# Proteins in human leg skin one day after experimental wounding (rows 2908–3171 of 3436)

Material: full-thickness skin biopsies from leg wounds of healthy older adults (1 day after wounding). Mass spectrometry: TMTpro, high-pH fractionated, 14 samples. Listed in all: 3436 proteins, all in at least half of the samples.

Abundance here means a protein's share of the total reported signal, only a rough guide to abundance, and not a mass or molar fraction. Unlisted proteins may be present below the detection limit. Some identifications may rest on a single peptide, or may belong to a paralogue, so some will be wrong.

* A-kinase anchor protein 13 (AKAP13) [Q12802] — 15 ppm
* WD repeat-containing protein 5 (WDR5) [P61964] — 15 ppm
* Plasma membrane calcium-transporting ATPase 1 (ATP2B1) [P20020] — 15 ppm
* NADH dehydrogenase [ubiquinone] 1 beta subcomplex subunit 10 (NDUFB10) [O96000] — 15 ppm
* Peptidyl-prolyl cis-trans isomerase NIMA-interacting 4 (PIN4) [Q9Y237] — 15 ppm
* RAC-alpha serine/threonine-protein kinase (AKT1) [P31749] — 15 ppm
* ER membrane protein complex subunit 10 (EMC10) [Q5UCC4] — 15 ppm
* E3 ubiquitin-protein ligase NEDD4 (NEDD4) [P46934] — 15 ppm
* U2 snRNP-associated SURP motif-containing protein (U2SURP) [O15042] — 15 ppm
* Nuclear pore complex protein Nup107 (NUP107) [P57740] — 15 ppm
* LanC-like protein 2 (LANCL2) [Q9NS86] — 15 ppm
* Golgi-associated plant pathogenesis-related protein 1 (GLIPR2) [Q9H4G4] — 15 ppm
* Chaperone Ric-8A (RIC8A) [Q9NPQ8] — 15 ppm
* Spartin (SPART) [Q8N0X7] — 14 ppm
* Arf-GAP domain and FG repeat-containing protein 2 (AGFG2) [O95081] — 14 ppm
* Cordon-bleu protein-like 1 (COBLL1) [Q53SF7] — 14 ppm
* Exosome complex component RRP45 (EXOSC9) [Q06265] — 14 ppm
* Rab3 GTPase-activating protein catalytic subunit (RAB3GAP1) [Q15042] — 14 ppm
* ER lumen protein-retaining receptor 2 (KDELR2) [P33947] — 14 ppm
* E3 ubiquitin-protein ligase HECTD1 (HECTD1) [Q9ULT8] — 14 ppm
* Beta-galactosidase (GLB1) [P16278] — 14 ppm
* Wolframin (WFS1) [O76024] — 14 ppm
* Geranylgeranyl transferase type-1 subunit beta (PGGT1B) [P53609] — 14 ppm
* Nucleoporin p54 (NUP54) [Q7Z3B4] — 14 ppm
* Transcription elongation factor SPT6 (SUPT6H) [Q7KZ85] — 14 ppm
* Coiled-coil and C2 domain-containing protein 1A (CC2D1A) [Q6P1N0] — 14 ppm
* Transcription factor JunB (JUNB) [P17275] — 14 ppm
* Cysteine-rich secretory protein LCCL domain-containing 2 (CRISPLD2) [Q9H0B8] — 14 ppm
* Estradiol 17-beta-dehydrogenase 11 (HSD17B11) [Q8NBQ5] — 14 ppm
* Tripartite motif-containing protein 16 (TRIM16) [O95361] — 14 ppm
* Copper homeostasis protein cutC homolog (CUTC) [Q9NTM9] — 14 ppm
* Holocytochrome c-type synthase (HCCS) [P53701] — 14 ppm
* Splicing factor 3B subunit 4 (SF3B4) [Q15427] — 14 ppm
* Hemoglobin subunit epsilon (HBE1) [P02100] — 14 ppm
* Histone-arginine methyltransferase CARM1 (CARM1) [Q86X55] — 14 ppm
* Ras-related protein Rab-22A (RAB22A) [Q9UL26] — 14 ppm
* ADP-ribosylation factor-binding protein GGA1 (GGA1) [Q9UJY5] — 14 ppm
* Transmembrane protein 119 (TMEM119) [Q4V9L6] — 14 ppm
* Heat shock 70 kDa protein 12B (HSPA12B) [Q96MM6] — 14 ppm
* Immunoglobulin kappa variable 1-6 (IGKV1-6) [A0A0C4DH72] — 14 ppm
* Rootletin (CROCC) [Q5TZA2] — 14 ppm
* Transmembrane emp24 domain-containing protein 7 (TMED7) [Q9Y3B3] — 14 ppm
* ATP-binding cassette sub-family F member 2 (ABCF2) [Q9UG63] — 14 ppm
* Cingulin-like protein 1 (CGNL1) [Q0VF96] — 14 ppm
* Ubiquitin carboxyl-terminal hydrolase isozyme L5 (UCHL5) [Q9Y5K5] — 14 ppm
* E3 ubiquitin-protein ligase LRSAM1 (LRSAM1) [Q6UWE0] — 14 ppm
* Anoctamin-6 (ANO6) [Q4KMQ2] — 14 ppm
* Enolase-phosphatase E1 (ENOPH1) [Q9UHY7] — 14 ppm
* Immunoglobulin heavy variable 3-43 (IGHV3-43) [A0A0B4J1X8] — 14 ppm
* Protein kinase C delta type (PRKCD) [Q05655] — 14 ppm
* Parafibromin (CDC73) [Q6P1J9] — 14 ppm
* Probable non-functional immunoglobulin heavy variable 3-16 (IGHV3-16) [A0A0C4DH30] — 14 ppm
* Sulfotransferase 1A1 (SULT1A1) [P50225] — 14 ppm
* Immunoglobulin kappa variable 1-27 (IGKV1-27) [A0A075B6S5] — 14 ppm
* Oxysterol-binding protein-related protein 8 (OSBPL8) [Q9BZF1] — 14 ppm
* Ubiquitin carboxyl-terminal hydrolase 39 (USP39) [Q53GS9] — 13 ppm
* Multifunctional methyltransferase subunit TRM112-like protein (TRMT112) [Q9UI30] — 13 ppm
* Long-chain fatty acid transport protein 4 (SLC27A4) [Q6P1M0] — 13 ppm
* Ribosomal protein eS27-like (RPS27L) [Q71UM5] — 13 ppm
* Lysyl oxidase homolog 1 (LOXL1) [Q08397] — 13 ppm
* Ubiquilin-2 (UBQLN2) [Q9UHD9] — 13 ppm
* C-reactive protein (CRP) [P02741] — 13 ppm
* Transmembrane 9 superfamily member 2 (TM9SF2) [Q99805] — 13 ppm
* Ubiquitin-like modifier-activating enzyme 5 (UBA5) [Q9GZZ9] — 13 ppm
* Vacuolar protein sorting-associated protein 37B (VPS37B) [Q9H9H4] — 13 ppm
* Cytochrome c oxidase subunit 8A, mitochondrial (COX8A) [P10176] — 13 ppm
* Tetratricopeptide repeat protein 38 (TTC38) [Q5R3I4] — 13 ppm
* SH3 domain-binding glutamic acid-rich-like protein 2 (SH3BGRL2) [Q9UJC5] — 13 ppm
* Mitogen-activated protein kinase kinase kinase kinase 4 (MAP4K4) [O95819] — 13 ppm
* Iron-sulfur cluster assembly 2 homolog, mitochondrial (ISCA2) [Q86U28] — 13 ppm
* Lariat debranching enzyme (DBR1) [Q9UK59] — 13 ppm
* Serine/threonine-protein kinase 26 (STK26) [Q9P289] — 13 ppm
* Leucine-rich repeat-containing protein 40 (LRRC40) [Q9H9A6] — 13 ppm
* Signal recognition particle subunit SRP72 (SRP72) [O76094] — 13 ppm
* LIM domain-containing protein 1 (LIMD1) [Q9UGP4] — 13 ppm
* Translocation protein SEC62 (SEC62) [Q99442] — 13 ppm
* Marginal zone B- and B1-cell-specific protein (MZB1) [Q8WU39] — 13 ppm
* Dystrophin (DMD) [P11532] — 13 ppm
* DNA damage-binding protein 2 (DDB2) [Q92466] — 13 ppm
* Interferon regulatory factor 2-binding protein 2 (IRF2BP2) [Q7Z5L9] — 13 ppm
* Zinc finger protein ZPR1 (ZPR1) [O75312] — 13 ppm
* G patch domain-containing protein 8 (GPATCH8) [Q9UKJ3] — 13 ppm
* GA-binding protein alpha chain (GABPA) [Q06546] — 13 ppm
* Serine/threonine-protein phosphatase 4 regulatory subunit 1 (PPP4R1) [Q8TF05] — 13 ppm
* Pantetheine hydrolase VNN2 (VNN2) [O95498] — 13 ppm
* Ectonucleotide pyrophosphatase/phosphodiesterase family member 1 (ENPP1) [P22413] — 13 ppm
* Dual specificity mitogen-activated protein kinase kinase 3 (MAP2K3) [P46734] — 13 ppm
* DENN domain-containing protein 10 (DENND10) [Q8TCE6] — 13 ppm
* Deubiquitinase OTUD6B (OTUD6B) [Q8N6M0] — 13 ppm
* Nucleoside diphosphate kinase 3 (NME3) [Q13232] — 13 ppm
* pre-rRNA 2'-O-ribose RNA methyltransferase FTSJ3 (FTSJ3) [Q8IY81] — 13 ppm
* Protein RER1 (RER1) [O15258] — 13 ppm
* Cytosolic acyl coenzyme A thioester hydrolase (ACOT7) [O00154] — 13 ppm
* Large ribosomal subunit protein bL19m (MRPL19) [P49406] — 13 ppm
* NADH dehydrogenase [ubiquinone] iron-sulfur protein 5 (NDUFS5) [O43920] — 13 ppm
* SHC-transforming protein 1 (SHC1) [P29353] — 13 ppm
* Transcription elongation factor SPT5 (SUPT5H) [O00267] — 13 ppm
* Ribosome biogenesis protein BMS1 homolog (BMS1) [Q14692] — 13 ppm
* Myb-binding protein 1A (MYBBP1A) [Q9BQG0] — 13 ppm
* AMP deaminase 2 (AMPD2) [Q01433] — 13 ppm
* Protein FAM3C (FAM3C) [Q92520] — 13 ppm
* Integral membrane protein 2B (ITM2B) [Q9Y287] — 13 ppm
* Protein phosphatase Slingshot homolog 3 (SSH3) [Q8TE77] — 13 ppm
* Protein transport protein Sec61 subunit beta (SEC61B) [P60468] — 13 ppm
* Rho guanine nucleotide exchange factor 6 (ARHGEF6) [Q15052] — 13 ppm
* Maturin (MTURN) [Q8N3F0] — 12 ppm
* Kallikrein-6 (KLK6) [Q92876] — 12 ppm
* Protein farnesyltransferase subunit beta (FNTB) [P49356] — 12 ppm
* Pumilio homolog 1 (PUM1) [Q14671] — 12 ppm
* Ribonucleoside-diphosphate reductase subunit M2 B (RRM2B) [Q7LG56] — 12 ppm
* Vacuolar protein-sorting-associated protein 36 (VPS36) [Q86VN1] — 12 ppm
* Glutaredoxin-related protein 5, mitochondrial (GLRX5) [Q86SX6] — 12 ppm
* Hemoglobin subunit gamma-2 (HBG2) [P69892] — 12 ppm
* N-acylneuraminate cytidylyltransferase (CMAS) [Q8NFW8] — 12 ppm
* Putative histone H2B type 2-C (H2BC20P) [Q6DN03] — 12 ppm
* High mobility group protein B3 (HMGB3) [O15347] — 12 ppm
* Heat shock 70 kDa protein 12A (HSPA12A) [O43301] — 12 ppm
* Ferredoxin-2, mitochondrial (FDX2) [Q6P4F2] — 12 ppm
* Thiopurine S-methyltransferase (TPMT) [P51580] — 12 ppm
* Heterogeneous nuclear ribonucleoprotein L-like (HNRNPLL) [Q8WVV9] — 12 ppm
* Rab GTPase-activating protein 1 (RABGAP1) [Q9Y3P9] — 12 ppm
* BRISC and BRCA1-A complex member 1 (BABAM1) [Q9NWV8] — 12 ppm
* Prolyl 3-hydroxylase 3 (P3H3) [Q8IVL6] — 12 ppm
* Sepiapterin reductase (SPR) [P35270] — 12 ppm
* MMS19 nucleotide excision repair protein homolog (MMS19) [Q96T76] — 12 ppm
* KH domain-containing RNA-binding protein QKI (QKI) [Q96PU8] — 12 ppm
* PDZK1-interacting protein 1 (PDZK1IP1) [Q13113] — 12 ppm
* Monocarboxylate transporter 1 (SLC16A1) [P53985] — 12 ppm
* Engulfment and cell motility protein 2 (ELMO2) [Q96JJ3] — 12 ppm
* Transformer-2 protein homolog alpha (TRA2A) [Q13595] — 12 ppm
* TBC1 domain family member 17 (TBC1D17) [Q9HA65] — 12 ppm
* Neuronal growth regulator 1 (NEGR1) [Q7Z3B1] — 12 ppm
* Conserved oligomeric Golgi complex subunit 3 (COG3) [Q96JB2] — 12 ppm
* B-cell receptor-associated protein 29 (BCAP29) [Q9UHQ4] — 12 ppm
* Splicing factor 3B subunit 5 (SF3B5) [Q9BWJ5] — 12 ppm
* Glypican-1 (GPC1) [P35052] — 12 ppm
* Rho guanine nucleotide exchange factor 17 (ARHGEF17) [Q96PE2] — 12 ppm
* Cysteine and histidine-rich domain-containing protein 1 (CHORDC1) [Q9UHD1] — 12 ppm
* Eukaryotic translation initiation factor 4E-binding protein 1 (EIF4EBP1) [Q13541] — 12 ppm
* NADH dehydrogenase [ubiquinone] 1 beta subcomplex subunit 5, mitochondrial (NDUFB5) [O43674] — 12 ppm
* Nucleotide triphosphate diphosphatase NUDT15 (NUDT15) [Q9NV35] — 12 ppm
* Ethanolamine-phosphate cytidylyltransferase (PCYT2) [Q99447] — 12 ppm
* Enhancer of mRNA-decapping protein 4 (EDC4) [Q6P2E9] — 12 ppm
* Voltage-gated potassium channel subunit beta-2 (KCNAB2) [Q13303] — 12 ppm
* Short coiled-coil protein (SCOC) [Q9UIL1] — 12 ppm
* U1 small nuclear ribonucleoprotein C (SNRPC) [P09234] — 12 ppm
* Sex hormone-binding globulin (SHBG) [P04278] — 12 ppm
* Golgi membrane protein 1 (GOLM1) [Q8NBJ4] — 12 ppm
* Adenylosuccinate synthetase isozyme 2 (ADSS2) [P30520] — 12 ppm
* HLA class II histocompatibility antigen gamma chain (CD74) [P04233] — 12 ppm
* Glutamine amidotransferase-like class 1 domain-containing protein 1 (GATD1) [Q8NB37] — 12 ppm
* Nicastrin (NCSTN) [Q92542] — 12 ppm
* Kinesin-like protein KIF1B (KIF1B) [O60333] — 12 ppm
* Ubiquilin-4 (UBQLN4) [Q9NRR5] — 12 ppm
* Nuclear pore complex protein Nup160 (NUP160) [Q12769] — 12 ppm
* COMM domain-containing protein 5 (COMMD5) [Q9GZQ3] — 12 ppm
* Glycophorin-C (GYPC) [P04921] — 12 ppm
* Nucleolysin TIAR (TIAL1) [Q01085] — 12 ppm
* Gem-associated protein 5 (GEMIN5) [Q8TEQ6] — 12 ppm
* Aquaporin-3 (AQP3) [Q92482] — 11 ppm
* Actin-histidine N-methyltransferase (SETD3) [Q86TU7] — 11 ppm
* E3 ubiquitin-protein ligase Itchy homolog (ITCH) [Q96J02] — 11 ppm
* NADH dehydrogenase [ubiquinone] 1 alpha subcomplex assembly factor 4 (NDUFAF4) [Q9P032] — 11 ppm
* Nuclear factor 1 X-type (NFIX) [Q14938] — 11 ppm
* Cytochrome c oxidase assembly factor 4 homolog, mitochondrial (COA4) [Q9NYJ1] — 11 ppm
* Cytochrome c oxidase subunit 6A1, mitochondrial (COX6A1) [P12074] — 11 ppm
* Gem-associated protein 6 (GEMIN6) [Q8WXD5] — 11 ppm
* CD177 antigen (CD177) [Q8N6Q3] — 11 ppm
* Coagulation factor XI (F11) [P03951] — 11 ppm
* 5'-nucleotidase domain-containing protein 1 (NT5DC1) [Q5TFE4] — 11 ppm
* cAMP-regulated phosphoprotein 19 (ARPP19) [P56211] — 11 ppm
* Fructose-1,6-bisphosphatase isozyme 2 (FBP2) [O00757] — 11 ppm
* (3R)-3-hydroxyacyl-CoA dehydrogenase (HSD17B8) [Q92506] — 11 ppm
* ATP-dependent RNA helicase DDX55 (DDX55) [Q8NHQ9] — 11 ppm
* Transport and Golgi organization protein 2 homolog (TANGO2) [Q6ICL3] — 11 ppm
* ATPase family AAA domain-containing protein 3B (ATAD3B) [Q5T9A4] — 11 ppm
* Tyrosine-protein kinase Lyn (LYN) [P07948] — 11 ppm
* 2',5'-phosphodiesterase 12 (PDE12) [Q6L8Q7] — 11 ppm
* Gap junction alpha-1 protein (GJA1) [P17302] — 11 ppm
* Ubiquitin conjugation factor E4 A (UBE4A) [Q14139] — 11 ppm
* Lipase maturation factor 2 (LMF2) [Q9BU23] — 11 ppm
* Delta-sarcoglycan (SGCD) [Q92629] — 11 ppm
* Pericentriolar material 1 protein (PCM1) [Q15154] — 11 ppm
* Coagulation factor V (F5) [P12259] — 11 ppm
* Protein phosphatase 1 regulatory subunit 1B (PPP1R1B) [Q9UD71] — 11 ppm
* Caspase-6 (CASP6) [P55212] — 11 ppm
* AP-1 complex subunit sigma-2 (AP1S2) [P56377] — 11 ppm
* Serine palmitoyltransferase 1 (SPTLC1) [O15269] — 11 ppm
* Disintegrin and metalloproteinase domain-containing protein 10 (ADAM10) [O14672] — 11 ppm
* Mitochondrial import receptor subunit TOM22 homolog (TOMM22) [Q9NS69] — 11 ppm
* Eukaryotic initiation factor 4A-II (EIF4A2) [Q14240] — 11 ppm
* Receptor-interacting serine/threonine-protein kinase 1 (RIPK1) [Q13546] — 11 ppm
* PCNA-interacting partner (PARPBP) [Q9NWS1] — 11 ppm
* STE20/SPS1-related proline-alanine-rich protein kinase (STK39) [Q9UEW8] — 11 ppm
* Ankyrin repeat and KH domain-containing protein 1 (ANKHD1) [Q8IWZ3] — 11 ppm
* Choline transporter-like protein 1 (SLC44A1) [Q8WWI5] — 11 ppm
* c-Myc-binding protein (MYCBP) [Q99417] — 11 ppm
* Protein O-GlcNAcase (OGA) [O60502] — 11 ppm
* Quinone oxidoreductase PIG3 (TP53I3) [Q53FA7] — 11 ppm
* CB1 cannabinoid receptor-interacting protein 1 (CNRIP1) [Q96F85] — 11 ppm
* Isocitrate dehydrogenase [NAD] subunit beta, mitochondrial (IDH3B) [O43837] — 11 ppm
* Golgi to ER traffic protein 4 homolog (GET4) [Q7L5D6] — 11 ppm
* STAM-binding protein (STAMBP) [O95630] — 11 ppm
* Acyl-coenzyme A thioesterase 13 (ACOT13) [Q9NPJ3] — 11 ppm
* DCN1-like protein 1 (DCUN1D1) [Q96GG9] — 11 ppm
* Pleiotropic regulator 1 (PLRG1) [O43660] — 10 ppm
* HBS1-like protein (HBS1L) [Q9Y450] — 10 ppm
* Importin subunit alpha-4 (KPNA3) [O00505] — 10 ppm
* KN motif and ankyrin repeat domain-containing protein 3 (KANK3) [Q6NY19] — 10 ppm
* Solute carrier family 35 member F6 (SLC35F6) [Q8N357] — 10 ppm
* Protein-tyrosine kinase 6 (PTK6) [Q13882] — 10 ppm
* Biogenesis of lysosome-related organelles complex 1 subunit 5 (BLOC1S5) [Q8TDH9] — 10 ppm
* Eosinophil peroxidase (EPX) [P11678] — 10 ppm
* BPTF-associated chromatin complex component 1 (BACC1) [Q8IXM2] — 10 ppm
* Palmitoyl-protein thioesterase 1 (PPT1) [P50897] — 10 ppm
* Golgi-specific brefeldin A-resistance guanine nucleotide exchange factor 1 (GBF1) [Q92538] — 10 ppm
* F-box only protein 7 (FBXO7) [Q9Y3I1] — 10 ppm
* ATP-dependent clpX-like chaperone, mitochondrial (CLPX) [O76031] — 10 ppm
* Procollagen-lysine,2-oxoglutarate 5-dioxygenase 2 (PLOD2) [O00469] — 10 ppm
* Rab3 GTPase-activating protein non-catalytic subunit (RAB3GAP2) [Q9H2M9] — 10 ppm
* Serine/threonine-protein phosphatase PP1-gamma catalytic subunit (PPP1CC) [P36873] — 10 ppm
* Antiviral innate immune response effector IFIT1 (IFIT1) [P09914] — 10 ppm
* ADAMTS-like protein 4 (ADAMTSL4) [Q6UY14] — 10 ppm
* Ribosome biogenesis regulatory protein homolog (RRS1) [Q15050] — 10 ppm
* Ubiquitin-conjugating enzyme E2 Z (UBE2Z) [Q9H832] — 10 ppm
* 28S rRNA (cytosine(4447)-C(5))-methyltransferase (NOP2) [P46087] — 10 ppm
* Tubulin gamma-1 chain (TUBG1) [P23258] — 10 ppm
* Transducin-like enhancer protein 1 (TLE1) [Q04724] — 10 ppm
* Antigen peptide transporter 2 (TAP2) [Q03519] — 10 ppm
* Leupaxin (LPXN) [O60711] — 10 ppm
* Cytochrome b-c1 complex subunit 8 (UQCRQ) [O14949] — 10 ppm
* Tubulin-specific chaperone D (TBCD) [Q9BTW9] — 9.9 ppm
* Cytoglobin (CYGB) [Q8WWM9] — 9.9 ppm
* Enoyl-CoA delta isomerase 2 (ECI2) [O75521] — 9.9 ppm
* Zinc finger CCCH domain-containing protein 11B (ZC3H11B) [A0A1B0GTU1] — 9.9 ppm
* Cytosolic Fe-S cluster assembly factor NUBP2 (NUBP2) [Q9Y5Y2] — 9.8 ppm
* U3 small nucleolar RNA-interacting protein 2 (RRP9) [O43818] — 9.8 ppm
* Liprin-alpha-1 (PPFIA1) [Q13136] — 9.7 ppm
* Molybdopterin synthase catalytic subunit (MOCS2) [O96007] — 9.7 ppm
* Tyrosine-protein phosphatase non-receptor type 23 (PTPN23) [Q9H3S7] — 9.7 ppm
* Maleylacetoacetate isomerase (GSTZ1) [O43708] — 9.6 ppm
* Phosphatidylinositol 3-kinase regulatory subunit alpha (PIK3R1) [P27986] — 9.6 ppm
* Proline-rich AKT1 substrate 1 (AKT1S1) [Q96B36] — 9.6 ppm
* Tensin-3 (TNS3) [Q68CZ2] — 9.6 ppm
* Microsomal glutathione S-transferase 1 (MGST1) [P10620] — 9.5 ppm
* Crooked neck-like protein 1 (CRNKL1) [Q9BZJ0] — 9.5 ppm
* Sister chromatid cohesion protein PDS5 homolog A (PDS5A) [Q29RF7] — 9.5 ppm
* Coiled-coil-helix-coiled-coil-helix domain-containing protein 5 (CHCHD5) [Q9BSY4] — 9.5 ppm
* Protein-arginine deiminase type-4 (PADI4) [Q9UM07] — 9.5 ppm
* Synaptosomal-associated protein 23 (SNAP23) [O00161] — 9.4 ppm
* Hexokinase-2 (HK2) [P52789] — 9.4 ppm
* Sialoadhesin (SIGLEC1) [Q9BZZ2] — 9.4 ppm
* Neural cell adhesion molecule L1 (L1CAM) [P32004] — 9.4 ppm
* EPM2A-interacting protein 1 (EPM2AIP1) [Q7L775] — 9.3 ppm
* Mitotic deacetylase-associated SANT domain protein (MIDEAS) [Q6PJG2] — 9.3 ppm
* Cytosolic purine 5'-nucleotidase (NT5C2) [P49902] — 9.3 ppm
* RNA-binding protein with serine-rich domain 1 (RNPS1) [Q15287] — 9.3 ppm
* Serine/threonine-protein phosphatase 2A 56 kDa regulatory subunit alpha isoform (PPP2R5A) [Q15172] — 9.3 ppm
* Protein EFR3 homolog A (EFR3A) [Q14156] — 9.2 ppm
* Putative macrophage stimulating 1-like protein (MST1L) [Q2TV78] — 9.2 ppm
* Protein VAC14 homolog (VAC14) [Q08AM6] — 9.2 ppm
* Protein YIPF5 (YIPF5) [Q969M3] — 9.2 ppm
* Protein disulfide isomerase CRELD1 (CRELD1) [Q96HD1] — 9.1 ppm
* Cartilage-associated protein (CRTAP) [O75718] — 9.1 ppm